**Lmna Prelamin-A/C in Rattus norvegicus**

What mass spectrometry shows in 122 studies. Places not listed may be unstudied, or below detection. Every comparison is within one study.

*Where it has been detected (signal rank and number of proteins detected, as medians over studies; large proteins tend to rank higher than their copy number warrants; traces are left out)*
  glomerulus — no. 19 of 6200 (1 study)
  bone marrow mesenchymal stromal cells — no. 27 of 7300 (1 study)
  biotube graft — no. 14 of 1600 (1 study)
  colon — no. 20 of 1800 (1 study)
  tendon — no. 7 of 220 (1 study)
  skin — no. 14 of 780 (1 study)
  NR8383 macrophages — no. 23 of 1300 (1 study)
  NR8383 cells — no. 43 of 3700 (2 studies, 23 to 63)
  astrocytes — no. 36 of 2200 (2 studies, 30 to 43)
  INS-1 cells — no. 55 of 5000 (1 study)
  C6 cells — no. 26 of 1100 (2 studies, 12 to 39)
  cardiomyocyte-neuron co-culture — no. 45 of 2500 (1 study)
  neurointermediate lobe of pituitary — no. 120 of 7400 (2 studies, 100 to 140)
  lung — no. 110 of 5100 (3 studies, 86 to 180)
  atrial cardiomyocytes — no. 100 of 4400 (1 study)
  INS-1 832/13 cells — no. 89 of 3200 (1 study)
  right atrium — no. 120 of 5700 (1 study)
  left atrium — no. 120 of 5600 (1 study)
  prostate — no. 100 of 3900 (1 study)
  cochlea — no. 79 of 2000 (1 study)
  ependymal cells — no. 67 of 1100 (1 study)
  oligodendrocyte precursor cells — no. 120 of 3400 (1 study)
  visual cortex — no. 93 of 1900 (1 study)
  lateral septum — no. 140 of 3800 (1 study)
  cultured neuronal cells — no. 190 of 6300 (1 study)
  R28 cells — no. 160 of 4200 (1 study)
  kidney tubules — no. 190 of 5900 (1 study)
  trigeminal ganglion — no. 180 of 4800 (1 study)
  heart ventricle — no. 130 of 2100 (1 study)
  cardiomyocytes — no. 160 of 3500 (4 studies, 79 to 960)
  periodontal ligament — no. 39 of 190 (1 study)
  right ventricle — no. 170 of 3200 (2 studies, 130 to 210)
  liver microtissues — no. 97 of 880 (1 study)
  INS-1E cells — no. 260 of 6300 (2 studies, 140 to 390)
  medial prefrontal cortex — no. 240 of 4500 (1 study)
  left ventricle — no. 270 of 5400 (1 study)
  heart left ventricle — no. 220 of 3300 (5 studies, 120 to 360)
  cerebellum molecular layer — no. 280 of 5100 (1 study)
  spleen — no. 230 of 2600 (1 study)
  skeletal muscle — no. 250 of 2600 (2 studies, 240 to 260)
  heart — no. 220 of 2100 (13 studies, middle half 150 to 260)
  submandibular gland — no. 340 of 4700 (1 study)
  gastrocnemius muscle — no. 110 of 400 (1 study)
  cerebellar white matter — no. 410 of 4900 (1 study)
  kidney — no. 370 of 4000 (6 studies, 180 to 600)
  nucleus accumbens — no. 470 of 5900 (2 studies, 300 to 640)
  muscle — no. 240 of 1400 (1 study)
  medial amygdala — no. 440 of 4500 (1 study)
  hippocampus — no. 460 of 4400 (9 studies, middle half 310 to 540)
  plantaris muscle — no. 240 of 1100 (1 study)
  tibialis anterior muscle — no. 190 of 640 (1 study)
  PC12 cells — no. 510 of 3600 (3 studies, 190 to 1300)
  ovary — no. 430 of 2400 (1 study)
  thymus — no. 540 of 3800 (1 study)
  frontal cortex — no. 680 of 5800 (2 studies, 370 to 980)
  neocortex — no. 520 of 3300 (1 study)
  liver — no. 560 of 3300 (13 studies, middle half 310 to 640)
  cortical neurons — no. 710 of 4700 (1 study)
  brain — no. 590 of 3100 (6 studies, 400 to 880)
  testis — no. 610 of 3000 (4 studies, 300 to 740)
  primitive heart tube — no. 950 of 7100 (1 study)
  spinal cord — no. 940 of 5500 (4 studies, 660 to 1200)
  RCS cells — no. 820 of 3400 (1 study)
  heart primordium — no. 1200 of 7200 (1 study)
  spinal dorsal horn — no. 680 of 1700 (1 study)
  cardiac fibroblasts — no. 960 of 2800 (1 study)
  bronchoalveolar lavage fluid — no. 640 of 1100 (1 study)
  cerebrospinal fluid — no. 620 of 990 (1 study)
  cerebral cortex — no. 2500 of 3900 (1 study)
  Sertoli cells — no. 3100 of 4400 (1 study)

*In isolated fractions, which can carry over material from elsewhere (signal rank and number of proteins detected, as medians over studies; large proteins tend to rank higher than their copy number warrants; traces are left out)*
  INS-1E cells, nucleus — no. 60 of 9300 (1 study)
  L6 myoblasts, membranes — no. 56 of 6200 (1 study)
  C6 cells, culture medium — no. 25 of 630 (1 study)
  spermatids, manchette — no. 48 of 1700 (1 study)
  forebrain, nucleus — no. 41 of 850 (1 study)
  PC12 cells, culture medium — no. 64 of 1600 (2 studies, 58 to 71)
  neonatal ventricular myocytes, culture medium — no. 41 of 620 (1 study)
  spleen, extracellular matrix extract — no. 48 of 480 (1 study)
  cultured neuronal cells, culture medium — no. 180 of 2900 (1 study)
  NR8383 macrophages, culture medium — no. 94 of 540 (1 study)
  precision-cut lung slices, culture medium — no. 61 of 220 (1 study)
  hippocampus, synaptoneurosomes — no. 300 of 3800 (1 study)
  right ventricle, mitochondria — no. 250 of 2500 (1 study)
  NR8383 cells, culture medium — no. 110 of 450 (1 study)
  juxtamedullary renal cortex, depleted of abundant proteins — no. 380 of 1500 (1 study)
  frontal cortex, synaptosomes — no. 1700 of 6700 (1 study)
  INS-1E cells, membranes — no. 2000 of 9300 (1 study)
  liver, microsomes — no. 1600 of 5400 (1 study)

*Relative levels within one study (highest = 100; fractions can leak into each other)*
  lung 100, heart 78, skeletal muscle 52, spleen 45, down to brain 13
  lung 100, skeletal muscle 60, kidney 38, testis 16
  tumor cell spheroids 100, angiotumoroids 55, microvascular fragment spheroids 30
  fractions of INS-1E cells: nucleus 100, whole 13, membranes 2, cytoplasm 1

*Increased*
  angiotumoroid (tumor cells plus microvascular fragments) vs microvascular fragment spheroid, in angiotumoroids of primary rat breast tumor cells co-cultured with adipose-derived microvascular fragments in low-attachment culture vs spheroids of rat adipose-derived microvascular fragments grown in low-attachment culture: 1.8-fold (n=4)
  myocardial infarction vs sham operation, 15 days after operation, in heart tissue of rats: 1.9-fold (n=3)
  15 days vs day of myocardial infarction, untreated, in heart tissue of rats: 1.7-fold (n=3)
  Tbx18 transduction vs GFP transduction, in neonatal rat ventricular myocytes in culture: 1.4-fold (n=5)

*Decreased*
  VAMP7 knockout vs wild type, in secreted proteins in the culture medium of rat PC12 cells: 3.2-fold (n=3)

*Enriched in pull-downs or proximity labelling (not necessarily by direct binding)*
  UV crosslinking vs no UV, after pacSph labelling, in streptavidin pull-downs of pacSph-labelled sphingolipid-protein complexes from Sgpl1-knockout rat Ins1E cells: 3.5-fold (n=4, technical repeats)
  PDE3A1-mCherry pull-down vs mCherry alone, in RFP-Trap pull-downs from neonatal rat ventricular myocytes: 6.1-fold (n=3)

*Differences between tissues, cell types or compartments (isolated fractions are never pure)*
  defect callus with scaffold vs contralateral bone, diabetic rats, 21 days, in femoral bone tissue of rats: 1.4-fold higher (n=4)
  cytoplasm vs total lysate, in Rattus norvegicus INS-1E cells: 50-fold lower (n=3)
  membrane fraction vs total lysate, in Rattus norvegicus INS-1E cells: 8.7-fold lower (n=3)
  nucleus vs total lysate, in Rattus norvegicus INS-1E cells: 7.6-fold higher (n=3)
  kidney vs lung, in Rattus norvegicus: 2.3-fold lower (n=8, technical repeats)
  tubules vs glomeruli, after ex vivo perifusion, in Rattus norvegicus: 3.6-fold lower (n=3)
  left atrium vs left ventricle, in heart tissue of rats: 1.7-fold higher (n=3)
  lung vs kidney, in Rattus norvegicus: 2.4-fold higher (n=4)
  skeletal muscle vs liver, both fresh frozen, in Rattus norvegicus: 3.6-fold higher (n=4)
  leg muscle vs kidney, in Rattus norvegicus: 1.7-fold higher (n=4)
  testis vs kidney, in Rattus norvegicus: 2.4-fold lower (n=4)

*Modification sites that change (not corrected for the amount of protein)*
  S18 phosphorylation (P48679): DNP vs untreated, in differentiated rat L6 myotubes: 1.6-fold lower (n=4)
  S18 phosphorylation (P48679): hyperosmotic stress vs untreated, in differentiated rat L6 myotubes: 1.8-fold higher (n=3)
  S22 phosphorylation (P48679): hyperosmotic stress vs untreated, in differentiated rat L6 myotubes: 1.5-fold higher (n=3)
  S390 phosphorylation (P48679): hyperosmotic stress vs untreated, in differentiated rat L6 myotubes: 1.6-fold lower (n=3)
  S392 phosphorylation (P48679): hyperosmotic stress vs untreated, in differentiated rat L6 myotubes: 1.6-fold lower (n=3)
  S398 phosphorylation (P48679): hyperosmotic stress vs untreated, in differentiated rat L6 myotubes: 1.9-fold lower (n=3)
  S426 phosphorylation (P48679): aripiprazole vs untreated, in differentiated rat L6 myotubes: 2.1-fold lower (n=4)
  S426 phosphorylation (P48679): thapsigargin vs untreated, in differentiated rat L6 myotubes: 3.8-fold higher (n=4)
  S428 phosphorylation (P48679): thapsigargin vs untreated, in differentiated rat L6 myotubes: 3.8-fold higher (n=4)
  S575 phosphorylation (P48679): aripiprazole vs untreated, in differentiated rat L6 myotubes: 3.8-fold higher (n=4)
  S604 phosphorylation (P48679): hyperosmotic stress vs untreated, in differentiated rat L6 myotubes: 2.1-fold lower (n=3)
  S620 phosphorylation (P48679): hyperosmotic stress vs untreated, in differentiated rat L6 myotubes: 2.7-fold lower (n=3)
  S626 phosphorylation (P48679): hyperosmotic stress vs untreated, in differentiated rat L6 myotubes: 2.6-fold lower (n=3)
  S633 phosphorylation (P48679): thapsigargin vs untreated, in differentiated rat L6 myotubes: 6.3-fold higher (n=4)
  S633 phosphorylation (P48679): hyperosmotic stress vs untreated, in differentiated rat L6 myotubes: 4-fold higher (n=3)
  S637 phosphorylation (P48679): thapsigargin vs untreated, in differentiated rat L6 myotubes: 2.6-fold higher (n=4)
  S637 phosphorylation (P48679): hyperosmotic stress vs untreated, in differentiated rat L6 myotubes: 3.1-fold higher (n=3)